Title: Dynactin subunit 4 (DCTN4) in Bos taurus [E1BBI8]

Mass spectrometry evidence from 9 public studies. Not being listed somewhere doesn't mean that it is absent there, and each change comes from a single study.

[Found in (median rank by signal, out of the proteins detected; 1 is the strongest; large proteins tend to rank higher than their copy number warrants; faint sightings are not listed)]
  8-12 cell embryo | no. 850 of 1600 (1 study)
  4-6 cell embryo | no. 930 of 1600 (1 study)
  anterior pituitary | no. 1500 of 3800 (1 study)
  arcuate nucleus | no. 1700 of 4300 (1 study)
  blastocyst | no. 1300 of 2000 (1 study)
  MDBK cells | no. 1800 of 3100 (1 study)
  MDBK cells (Bos taurus with Caprine alphaherpesvirus 1) | no. 1800 of 3100 (1 study)
  rumen epithelium | no. 1800 of 3000 (1 study)
  submandibular gland | no. 2200 of 3100 (1 study)
  granulosa cells | no. 2600 of 4100 (1 study)
  kidney | no. 3100 of 5200 (1 study)
  testis | no. 2800 of 4400 (1 study)